Protein content of wild-type baker's yeast (BY4741) grown on glycerol at 25 °C (rows 1–373 of 1493)

Wild-type Saccharomyces cerevisiae of the BY4741 background, carrying an empty expression vector, was grown at 25 °C to logarithmic phase in synthetic medium with glycerol as the main carbon source. Glycerol cannot be fermented, so the cells rely on mitochondrial respiration. Whole-cell protein was extracted by TCA precipitation and digested for proteomics.

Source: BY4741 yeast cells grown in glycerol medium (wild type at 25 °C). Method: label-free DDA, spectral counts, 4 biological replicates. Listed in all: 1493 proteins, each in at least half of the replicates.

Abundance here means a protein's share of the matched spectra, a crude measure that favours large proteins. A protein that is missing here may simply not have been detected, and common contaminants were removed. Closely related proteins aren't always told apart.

| gene | description | amount (ppm) |
| --- | --- | --- |
| TDH3 | Glyceraldehyde-3-phosphate dehydrogenase 3 | 22000 |
| ENO2 | Enolase 2 | 10000 |
| PGK1 | Phosphoglycerate kinase | 9500 |
| SSA1 | Heat shock protein SSA1 | 7800 |
| FBA1 | Fructose-bisphosphate aldolase | 7700 |
| MDH1 | Malate dehydrogenase, mitochondrial | 7200 |
| GPM1 | Phosphoglycerate mutase 1 | 6600 |
| CPR1 | Peptidyl-prolyl cis-trans isomerase | 6500 |
| ACO1 | Aconitate hydratase, mitochondrial | 6300 |
| TEF1 | Elongation factor 1-alpha | 6200 |
| RPS15 | Small ribosomal subunit protein uS19 | 6100 |
| POR1 | Non-selective voltage-gated ion channel 1 | 5600 |
| PDC1/THI3 | Pyruvate decarboxylase isozyme 1 | 5300 |
| SSC1/ECM10 | Import motor subunit, mitochondrial | 5000 |
| HSP12 | 12 kDa heat shock protein | 4800 |
| ATP2 | ATP synthase subunit beta, mitochondrial | 4800 |
| SOD1 | Superoxide dismutase [Cu-Zn] | 4500 |
| ADK1 | Adenylate kinase | 4500 |
| RPL23A/RPL23B | Large ribosomal subunit protein uL14A | 4400 |
| ALD4 | Potassium-activated aldehyde dehydrogenase, mitochondrial | 4000 |
| ACT1 | Actin | 4000 |
| TPI1 | Triosephosphate isomerase | 4000 |
| PAB1 | Polyadenylate-binding protein, cytoplasmic and nuclear | 3900 |
| HSP60 | Heat shock protein 60, mitochondrial | 3800 |
| SAM2 | S-adenosylmethionine synthase 2 | 3800 |
| MCR1 | NADH-cytochrome b5 reductase 2 | 3700 |
| LPD1 | Dihydrolipoyl dehydrogenase, mitochondrial | 3700 |
| ACH1 | Acetyl-CoA hydrolase | 3700 |
| MET6 | 5-methyltetrahydropteroyltriglutamate--homocysteine methyltransferase | 3600 |
| RPS17A/RPS17B | Small ribosomal subunit protein eS17A | 3500 |
| ATP1 | ATP synthase subunit alpha, mitochondrial | 3500 |
| ILV5 | Ketol-acid reductoisomerase, mitochondrial | 3500 |
| RPS19A | Small ribosomal subunit protein eS19A | 3500 |
| SSB2 | Ribosome-associated molecular chaperone SSB2 | 3500 |
| STM1 | Suppressor protein STM1 | 3400 |
| ADH1 | Alcohol dehydrogenase 1 | 3400 |
| CYS4 | Cystathionine beta-synthase | 3400 |
| RPS21B | Small ribosomal subunit protein eS21B | 3300 |
| SSE1 | Heat shock protein homolog SSE1 | 3200 |
| CDC19 | Pyruvate kinase 1 | 3200 |
| GCY1 | Glycerol 2-dehydrogenase (NADP(+)) | 3100 |
| QCR2 | Cytochrome b-c1 complex subunit 2, mitochondrial | 3100 |
| TPM1 | Tropomyosin-1 | 3100 |
| RPL8B | Large ribosomal subunit protein eL8B | 2900 |
| RPS2 | Small ribosomal subunit protein uS5 | 2900 |
| AAC3/PET9 | ADP,ATP carrier protein 3 | 2900 |
| STI1 | Heat shock protein STI1 | 2900 |
| RPL2A/RPL2B | Large ribosomal subunit protein uL2A | 2900 |
| RPL4A | Large ribosomal subunit protein uL4A | 2800 |
| HXK2 | Hexokinase-2 | 2800 |
| HBT1 | Protein HBT1 | 2800 |
| EFT1 | Elongation factor 2 | 2800 |
| HYP2 | Eukaryotic translation initiation factor 5A-1 | 2700 |
| EFB1 | Elongation factor 1-beta | 2700 |
| VMA1 | V-type proton ATPase catalytic subunit A | 2700 |
| IDH1 | Isocitrate dehydrogenase [NAD] subunit 1, mitochondrial | 2700 |
| KGD1 | 2-oxoglutarate dehydrogenase, mitochondrial | 2600 |
| RPP2B | Large ribosomal subunit protein P2B | 2600 |
| RPL7A | Large ribosomal subunit protein uL30A | 2600 |
| GLK1 | Glucokinase-1 | 2500 |
| RPS7A | Small ribosomal subunit protein eS7A | 2500 |
| TDH2 | Glyceraldehyde-3-phosphate dehydrogenase 2 | 2500 |
| ALD6 | Magnesium-activated aldehyde dehydrogenase, cytosolic | 2500 |
| VMA2 | V-type proton ATPase subunit B | 2400 |
| GDH1 | NADP-specific glutamate dehydrogenase 1 | 2300 |
| BMH1 | Protein BMH1 | 2300 |
| GAL1 | Galactokinase | 2300 |
| INO1 | Inositol-3-phosphate synthase | 2300 |
| IPP1 | Inorganic pyrophosphatase | 2300 |
| RPS3 | Small ribosomal subunit protein uS3 | 2300 |
| SGT2 | Small glutamine-rich tetratricopeptide repeat-containing protein 2 | 2300 |
| ILV2 | Acetolactate synthase catalytic subunit, mitochondrial | 2200 |
| RPS5 | Small ribosomal subunit protein uS7 | 2200 |
| RPS18A/RPS18B | Small ribosomal subunit protein uS13A | 2200 |
| TIF3 | Eukaryotic translation initiation factor 4B | 2200 |
| PEP4 | Saccharopepsin | 2200 |
| RPL10 | Large ribosomal subunit protein uL16 | 2200 |
| ABP1 | Actin-binding protein | 2200 |
| PSA1 | Mannose-1-phosphate guanyltransferase | 2200 |
| RPS14A | Small ribosomal subunit protein uS11A | 2200 |
| ATP3 | ATP synthase subunit gamma, mitochondrial | 2100 |
| RPL36B | Large ribosomal subunit protein eL36B | 2100 |
| EIS1 | Eisosome protein 1 | 2100 |
| GAL10 | Bifunctional protein GAL10 | 2100 |
| PGI1 | Glucose-6-phosphate isomerase | 2100 |
| RPS6A/RPS6B | Small ribosomal subunit protein eS6A | 2100 |
| RDL1 | Thiosulfate:glutathione sulfurtransferase | 2100 |
| SHM2 | Serine hydroxymethyltransferase, cytosolic | 2100 |
| RPL26A | Large ribosomal subunit protein uL24A | 2100 |
| RPL25 | Large ribosomal subunit protein uL23 | 2100 |
| ARO4 | Phospho-2-dehydro-3-deoxyheptonate aldolase, tyrosine-inhibited | 2100 |
| COR1 | Cytochrome b-c1 complex subunit 1, mitochondrial | 2100 |
| COX4 | Cytochrome c oxidase subunit 4, mitochondrial | 2000 |
| RPL17A | Large ribosomal subunit protein uL22A | 2000 |
| TUF1 | Elongation factor Tu, mitochondrial | 2000 |
| ATP5 | ATP synthase subunit 5, mitochondrial | 2000 |
| CIT1 | Citrate synthase, mitochondrial | 2000 |
| OYE2 | NADPH dehydrogenase 2 | 2000 |
| TKL1 | Transketolase 1 | 2000 |
| EGD2 | Nascent polypeptide-associated complex subunit alpha | 2000 |
| IDH2 | Isocitrate dehydrogenase [NAD] subunit 2, mitochondrial | 1900 |
| SSZ1 | Ribosome-associated complex subunit SSZ1 | 1900 |
| SHM1 | Serine hydroxymethyltransferase, mitochondrial | 1900 |
| AHP1 | Peroxiredoxin AHP1 | 1900 |
| HXK1 | Hexokinase-1 | 1900 |
| DUG1 | Cys-Gly metallodipeptidase DUG1 | 1900 |
| KGD2 | Dihydrolipoyllysine-residue succinyltransferase component of 2-oxoglutarate dehydrogenase complex, mitochondrial | 1900 |
| ASC1 | Small ribosomal subunit protein RACK1 | 1900 |
| FUM1 | Fumarate hydratase, mitochondrial | 1900 |
| SIS1 | Protein SIS1 | 1900 |
| ILV3 | Dihydroxy-acid dehydratase, mitochondrial | 1900 |
| GAL7 | Galactose-1-phosphate uridylyltransferase | 1900 |
| PBI2 | Protease B inhibitor 2 | 1900 |
| HSP104 | Heat shock protein 104 | 1900 |
| TRX1 | Thioredoxin-1 | 1800 |
| RPS20 | Small ribosomal subunit protein uS10 | 1800 |
| SDH1 | Succinate dehydrogenase [ubiquinone] flavoprotein subunit, mitochondrial | 1800 |
| HSC82 | ATP-dependent molecular chaperone HSC82 | 1800 |
| HTB1 | Histone H2B.1 | 1800 |
| PDI1 | Protein disulfide-isomerase | 1800 |
| YGR130C | Uncharacterized protein YGR130C | 1800 |
| HSP26 | Heat shock protein 26 | 1800 |
| GND1 | 6-phosphogluconate dehydrogenase, decarboxylating 1 | 1800 |
| BFR1 | Nuclear segregation protein BFR1 | 1800 |
| OM45 | Mitochondrial outer membrane protein OM45 | 1800 |
| IMD3 | Inosine-5'-monophosphate dehydrogenase 3 | 1800 |
| ATP7 | ATP synthase subunit d, mitochondrial | 1800 |
| TOM70 | Mitochondrial import receptor subunit TOM70 | 1800 |
| PDA1 | Pyruvate dehydrogenase E1 component subunit alpha, mitochondrial | 1700 |
| YNK1 | Nucleoside diphosphate kinase | 1700 |
| VMA4 | V-type proton ATPase subunit E | 1700 |
| COF1 | Cofilin | 1700 |
| RPS24A/RPS24B | Small ribosomal subunit protein eS24A | 1700 |
| NOP1 | rRNA 2'-O-methyltransferase fibrillarin | 1700 |
| CYS3 | Cystathionine gamma-lyase | 1700 |
| SBP1 | Single-stranded nucleic acid-binding protein | 1700 |
| RPP2A | Large ribosomal subunit protein P2A | 1700 |
| IDP1 | Isocitrate dehydrogenase [NADP], mitochondrial | 1600 |
| CPR5 | Peptidyl-prolyl cis-trans isomerase D | 1600 |
| YCR102C/YNL134C/YLR460C | Uncharacterized protein YCR102C | 1600 |
| GRX2 | Glutaredoxin-2 | 1600 |
| RPS9A | Small ribosomal subunit protein uS4A | 1600 |
| QCR7 | Cytochrome b-c1 complex subunit 7, mitochondrial | 1600 |
| ADH2 | Alcohol dehydrogenase 2 | 1600 |
| EGD1 | Nascent polypeptide-associated complex subunit beta-1 | 1600 |
| ACS2 | Acetyl-coenzyme A synthetase 2 | 1600 |
| RPL13B | Large ribosomal subunit protein eL13B | 1600 |
| PMI40 | Mannose-6-phosphate isomerase | 1600 |
| HTA1/HTA2 | Histone H2A.1 | 1600 |
| DED1 | ATP-dependent RNA helicase DED1 | 1600 |
| MDH3 | Malate dehydrogenase, peroxisomal | 1600 |
| CPR3 | Peptidyl-prolyl cis-trans isomerase C, mitochondrial | 1500 |
| RPS16A/RPS16B | Small ribosomal subunit protein uS9A | 1500 |
| DBP2 | ATP-dependent RNA helicase DBP2 | 1500 |
| RPL12A/RPL12B | Large ribosomal subunit protein uL11A | 1500 |
| RPS28B | Small ribosomal subunit protein eS28B | 1500 |
| HCR1 | Eukaryotic translation initiation factor 3 subunit J | 1500 |
| YDL124W | NADPH-dependent alpha-keto amide reductase | 1500 |
| YHB1 | Flavohemoprotein | 1500 |
| RPL11A/RPL11B | Large ribosomal subunit protein uL5A | 1500 |
| RPS0B | Small ribosomal subunit protein uS2B | 1500 |
| ATP16 | ATP synthase subunit delta, mitochondrial | 1500 |
| AAT2 | Aspartate aminotransferase, cytoplasmic | 1500 |
| GUK1 | Guanylate kinase | 1500 |
| RPL31A | Large ribosomal subunit protein eL31A | 1500 |
| LEU4 | 2-isopropylmalate synthase | 1500 |
| CDC48 | Cell division control protein 48 | 1500 |
| RPS4A/RPS4B | Small ribosomal subunit protein eS4A | 1500 |
| SES1 | Serine--tRNA ligase, cytoplasmic | 1500 |
| ZEO1 | Protein ZEO1 | 1500 |
| RPL6B | Large ribosomal subunit protein eL6B | 1500 |
| SOD2 | Superoxide dismutase [Mn], mitochondrial | 1500 |
| YNL208W | Uncharacterized protein YNL208W | 1500 |
| PIL1 | Sphingolipid long chain base-responsive protein PIL1 | 1500 |
| CCP1 | Cytochrome c peroxidase, mitochondrial | 1400 |
| APE3 | Aminopeptidase Y | 1400 |
| ENO1 | Enolase 1 | 1400 |
| LSC1 | Succinate--CoA ligase [ADP-forming] subunit alpha, mitochondrial | 1400 |
| OLA1 | Obg-like ATPase 1 | 1400 |
| ACB1 | Acyl-CoA-binding protein | 1400 |
| RPS1A | Small ribosomal subunit protein eS1A | 1400 |
| TPM2 | Tropomyosin-2 | 1400 |
| HEM15 | Ferrochelatase, mitochondrial | 1400 |
| PRB1 | Cerevisin | 1400 |
| GRX1 | Glutaredoxin-1 | 1400 |
| RPS22A/RPS22B | Small ribosomal subunit protein uS8A | 1400 |
| AIM41 | Altered inheritance of mitochondria protein 41, mitochondrial | 1400 |
| ARC1 | tRNA-aminoacylation cofactor ARC1 | 1400 |
| RPL1A/RPL1B | Large ribosomal subunit protein uL1A | 1400 |
| DDR48 | Stress protein DDR48 | 1400 |
| GIS2 | Zinc finger protein GIS2 | 1400 |
| CRN1 | Coronin-like protein | 1400 |
| ARO8 | Aromatic/aminoadipate aminotransferase 1 | 1400 |
| HSP31 | Glutathione-independent glyoxalase HSP31 | 1400 |
| LSP1 | Sphingolipid long chain base-responsive protein LSP1 | 1400 |
| TY1B-OL | Transposon Ty1-OL Gag-Pol polyprotein | 1400 |
| LSC2 | Succinate--CoA ligase [ADP-forming] subunit beta, mitochondrial | 1400 |
| RPL38 | Large ribosomal subunit protein eL38 | 1400 |
| ADO1 | Adenosine kinase | 1400 |
| MLC1 | Myosin light chain 1 | 1400 |
| BGL2 | Glucan 1,3-beta-glucosidase | 1400 |
| ABF2 | ARS-binding factor 2, mitochondrial | 1400 |
| GCS1 | ADP-ribosylation factor GTPase-activating protein GCS1 | 1400 |
| CYC1 | Cytochrome c isoform 1 | 1300 |
| HOM6 | Homoserine dehydrogenase | 1300 |
| NUP2 | Nucleoporin NUP2 | 1300 |
| ALA1 | Alanine--tRNA ligase, mitochondrial | 1300 |
| COX12 | Cytochrome c oxidase subunit 12, mitochondrial | 1300 |
| RPS31/UBI4 | Ubiquitin-ribosomal protein eS31 fusion protein | 1300 |
| MSC1 | Meiotic sister chromatid recombination protein 1 | 1300 |
| SEC53 | Phosphomannomutase | 1300 |
| MMF1 | Protein MMF1, mitochondrial | 1300 |
| VMA10 | V-type proton ATPase subunit G | 1300 |
| ICL1 | Isocitrate lyase | 1300 |
| TSA1/TSA2 | Peroxiredoxin TSA1 | 1300 |
| THR4 | Threonine synthase | 1300 |
| RPS11A/RPS11B | Small ribosomal subunit protein uS17A | 1300 |
| GPP1 | Glycerol-1-phosphate phosphohydrolase 1 | 1300 |
| ALD3 | Aldehyde dehydrogenase [NAD(P)+] 2 | 1300 |
| APA1 | Protein APA1 | 1300 |
| HSP10 | 10 kDa heat shock protein, mitochondrial | 1300 |
| GOR1 | Glyoxylate reductase 1 | 1300 |
| PDB1 | Pyruvate dehydrogenase E1 component subunit beta, mitochondrial | 1300 |
| LAT1 | Dihydrolipoyllysine-residue acetyltransferase component of pyruvate dehydrogenase complex, mitochondrial | 1300 |
| NSP1 | Nucleoporin NSP1 | 1200 |
| GVP36 | Protein GVP36 | 1200 |
| SBA1 | Co-chaperone protein SBA1 | 1200 |
| PGM2 | Phosphoglucomutase 2 | 1200 |
| CIR1 | Probable electron transfer flavoprotein subunit beta | 1200 |
| YMR31 | Alpha-ketoglutarate dehydrogenase subunit 4, mitochondrial | 1200 |
| TRR1 | Thioredoxin reductase 1 | 1200 |
| ZUO1 | Zuotin | 1200 |
| HOM2 | Aspartate-semialdehyde dehydrogenase | 1200 |
| YDJ1 | Mitochondrial protein import protein MAS5 | 1200 |
| WTM1 | Transcriptional modulator WTM1 | 1200 |
| NDI1 | Rotenone-insensitive NADH-ubiquinone oxidoreductase, mitochondrial | 1200 |
| SHP1 | UBX domain-containing protein 1 | 1200 |
| ERG10 | Acetyl-CoA acetyltransferase | 1200 |
| LYS9 | Saccharopine dehydrogenase [NADP(+), L-glutamate-forming] | 1200 |
| RIB3 | 3,4-dihydroxy-2-butanone 4-phosphate synthase | 1200 |
| GRS1 | Glycine--tRNA ligase 1, mitochondrial | 1200 |
| TUB2 | Tubulin beta chain | 1200 |
| CDC33 | Eukaryotic translation initiation factor 4E | 1200 |
| MBF1 | Multiprotein-bridging factor 1 | 1200 |
| ILV1 | Threonine dehydratase, mitochondrial | 1200 |
| COX13 | Cytochrome c oxidase subunit 13, mitochondrial | 1200 |
| TRP5 | Tryptophan synthase | 1200 |
| MIC19 | MICOS complex subunit MIC19 | 1200 |
| RPL35A/RPL35B | Large ribosomal subunit protein uL29A | 1200 |
| TIF1 | ATP-dependent RNA helicase eIF4A | 1200 |
| RPL32 | Large ribosomal subunit protein eL32 | 1200 |
| LYS12 | Homoisocitrate dehydrogenase, mitochondrial | 1200 |
| ASN2 | Asparagine synthetase [glutamine-hydrolyzing] 2 | 1200 |
| FSH1 | Family of serine hydrolases 1 | 1100 |
| PRX1 | Peroxiredoxin PRX1, mitochondrial | 1100 |
| LIA1 | Deoxyhypusine hydroxylase | 1100 |
| TDH1 | Glyceraldehyde-3-phosphate dehydrogenase 1 | 1100 |
| TMA17 | Translation machinery-associated protein 17 | 1100 |
| ARO2 | Chorismate synthase ARO2 | 1100 |
| ATP4 | ATP synthase subunit 4, mitochondrial | 1100 |
| SDH2 | Succinate dehydrogenase [ubiquinone] iron-sulfur subunit, mitochondrial | 1100 |
| YEF3 | Elongation factor 3A | 1100 |
| RPL20A/RPL20B | Large ribosomal subunit protein eL20A | 1100 |
| RPL5 | Large ribosomal subunit protein uL18 | 1100 |
| NHP6A | Non-histone chromosomal protein 6A | 1100 |
| RIM1 | Single-stranded DNA-binding protein RIM1, mitochondrial | 1100 |
| RPL28 | Large ribosomal subunit protein uL15 | 1100 |
| ARA1 | D-arabinose dehydrogenase [NAD(P)+] heavy chain | 1100 |
| FRS2 | Phenylalanine--tRNA ligase alpha subunit | 1100 |
| SSA2 | Heat shock protein SSA2 | 1100 |
| CTT1 | Catalase T | 1100 |
| SER1 | Phosphoserine aminotransferase | 1100 |
| BAT1 | Branched-chain-amino-acid aminotransferase, mitochondrial | 1100 |
| RPT5 | 26S proteasome regulatory subunit 6A | 1100 |
| MRP8 | Uncharacterized protein MRP8 | 1100 |
| RPS27A/RPS27B | Small ribosomal subunit protein eS27A | 1100 |
| RPS30A/RPS30B | Small ribosomal subunit protein eS30A | 1100 |
| RPS13 | Small ribosomal subunit protein uS15 | 1100 |
| HMF1 | Protein HMF1 | 1100 |
| RPE1 | Ribulose-phosphate 3-epimerase | 1100 |
| YRA1 | RNA annealing protein YRA1 | 1000 |
| PAA1 | Polyamine N-acetyltransferase 1 | 1000 |
| FPR1 | FK506-binding protein 1 | 1000 |
| MDG1 | Signal transduction protein MDG1 | 1000 |
| CPR6 | Peptidyl-prolyl cis-trans isomerase CPR6 | 1000 |
| COX5A | Cytochrome c oxidase subunit 5A, mitochondrial | 1000 |
| PST2 | Protoplast secreted protein 2 | 1000 |
| ARG7 | Arginine biosynthesis bifunctional protein ArgJ, mitochondrial | 1000 |
| TAL1 | Transaldolase | 1000 |
| YMR226C | NADP-dependent 3-hydroxy acid dehydrogenase | 1000 |
| PUT2 | Delta-1-pyrroline-5-carboxylate dehydrogenase, mitochondrial | 1000 |
| ADH3 | Alcohol dehydrogenase 3, mitochondrial | 1000 |
| SAM1 | S-adenosylmethionine synthase 1 | 1000 |
| GUT2 | Glycerol-3-phosphate dehydrogenase, mitochondrial | 1000 |
| ADH6 | NADP-dependent alcohol dehydrogenase 6 | 1000 |
| PAN1 | Actin cytoskeleton-regulatory complex protein PAN1 | 1000 |
| CDC3 | Cell division control protein 3 | 1000 |
| RPL33A | Large ribosomal subunit protein eL33A | 1000 |
| MIR1 | Mitochondrial phosphate carrier protein | 1000 |
| SUB2 | ATP-dependent RNA helicase SUB2 | 1000 |
| HSP42 | Heat shock protein 42 | 990 |
| TMA19 | Translationally-controlled tumor protein homolog | 990 |
| MDY2 | Ubiquitin-like protein MDY2 | 990 |
| MLS1 | Malate synthase 1 | 980 |
| GUS1 | Glutamate--tRNA ligase, cytoplasmic | 980 |
| EDE1 | EH domain-containing and endocytosis protein 1 | 970 |
| NPL3 | Serine/arginine (SR)-type shuttling mRNA binding protein NPL3 | 960 |
| ADE17 | Bifunctional purine biosynthesis protein ADE17 | 950 |
| RPL9A | Large ribosomal subunit protein uL6A | 950 |
| RPL24A | Large ribosomal subunit protein eL24A | 950 |
| SEC14 | SEC14 cytosolic factor | 950 |
| HSP78 | Heat shock protein 78, mitochondrial | 940 |
| SAH1 | Adenosylhomocysteinase | 940 |
| FRD1 | Fumarate reductase 1 | 940 |
| PDX1 | Pyruvate dehydrogenase complex protein X component, mitochondrial | 940 |
| HEM1 | 5-aminolevulinate synthase, mitochondrial | 940 |
| RPS29A | Small ribosomal subunit protein uS14A | 930 |
| NSR1 | Nuclear localization sequence-binding protein | 930 |
| PRO2 | Gamma-glutamyl phosphate reductase | 930 |
| PCK1 | Phosphoenolpyruvate carboxykinase (ATP) | 930 |
| DAK1 | Dihydroxyacetone kinase 1 | 920 |
| GLR1 | Glutathione reductase | 920 |
| ETR1 | Enoyl-[acyl-carrier-protein] reductase, mitochondrial | 920 |
| DSK2 | Ubiquitin domain-containing protein DSK2 | 920 |
| BBC1 | Myosin tail region-interacting protein MTI1 | 920 |
| PHB1 | Prohibitin-1 | 910 |
| RPL21A | Large ribosomal subunit protein eL21A | 910 |
| SPE3 | Spermidine synthase SPE3 | 910 |
| TUP1 | General transcriptional corepressor TUP1 | 910 |
| SCS2 | Vesicle-associated membrane protein-associated protein SCS2 | 910 |
| COX6 | Cytochrome c oxidase subunit 6, mitochondrial | 900 |
| BCY1 | cAMP-dependent protein kinase regulatory subunit | 900 |
| ILV6 | Acetolactate synthase small subunit, mitochondrial | 900 |
| PDX3 | Pyridoxamine 5'-phosphate oxidase | 890 |
| MGM101 | Mitochondrial genome maintenance protein MGM101 | 890 |
| RIP1 | Cytochrome b-c1 complex subunit Rieske, mitochondrial | 890 |
| RPC40 | DNA-directed RNA polymerases I and III subunit RPAC1 | 890 |
| LYS1 | Saccharopine dehydrogenase [NAD(+), L-lysine-forming] | 890 |
| RPL27A/RPL27B | Large ribosomal subunit protein eL27A | 880 |
| RTC3 | Restriction of telomere capping protein 3 | 880 |
| TRX2 | Thioredoxin-2 | 880 |
| ZWF1 | Glucose-6-phosphate 1-dehydrogenase | 880 |
| HYR1 | Glutathione peroxidase-like peroxiredoxin HYR1 | 880 |
| YMR074C | Uncharacterized protein YMR074C | 880 |
| GLO2 | Hydroxyacylglutathione hydrolase, cytoplasmic isozyme | 880 |
| FRS1 | Phenylalanine--tRNA ligase beta subunit | 860 |
| ARC15 | Actin-related protein 2/3 complex subunit 5 | 860 |
| RPS7B | Small ribosomal subunit protein eS7B | 860 |
| ERG6 | Sterol 24-C-methyltransferase ERG6 | 860 |
| YRB1 | Ran-specific GTPase-activating protein 1 | 850 |
| MRPL1 | Large ribosomal subunit protein uL1m | 850 |
| TFS1 | Carboxypeptidase Y inhibitor | 840 |
| TIF5 | Eukaryotic translation initiation factor 5 | 840 |
| PNC1 | Nicotinamidase | 840 |
| YMR315W | Uncharacterized protein YMR315W | 830 |
| CIR2 | Probable electron transfer flavoprotein-ubiquinone oxidoreductase, mitochondrial | 830 |
| RCN2 | Regulator of calcineurin 2 | 830 |
| SAC6 | Fimbrin | 820 |
| DLD1 | D-lactate dehydrogenase [cytochrome] 1, mitochondrial | 820 |
| RPS8A/RPS8B | Small ribosomal subunit protein eS8A | 810 |
| TUM1 | Thiosulfate sulfurtransferase TUM1 | 810 |
| CLC1 | Clathrin light chain | 800 |
| AIM9 | Altered inheritance of mitochondria protein 9, mitochondrial | 800 |
| GAS1 | 1,3-beta-glucanosyltransferase GAS1 | 800 |
| RPL19A/RPL19B | Large ribosomal subunit protein eL19A | 790 |
| PFY1 | Profilin | 790 |
| RPL14A | Large ribosomal subunit protein eL14A | 790 |
| MAM33 | Mitochondrial acidic protein MAM33 | 790 |
| DEF1 | RNA polymerase II degradation factor 1 | 790 |
| URA2 | Multifunctional protein URA2 | 780 |
| MAP1 | Methionine aminopeptidase 1 | 780 |
| MCA1 | Metacaspase-1 | 780 |
| RBL2 | Tubulin-specific chaperone A | 780 |

Glycolytic enzymes such as glyceraldehyde-3-phosphate dehydrogenase (TDH3), enolase and phosphoglycerate kinase lead the list, alongside the Hsp70 chaperone SSA1 and elongation factor 1-alpha. Mitochondrial proteins rank high, including malate dehydrogenase, aconitase, porin, ATP synthase subunits and Hsp60, as expected for cells respiring on glycerol.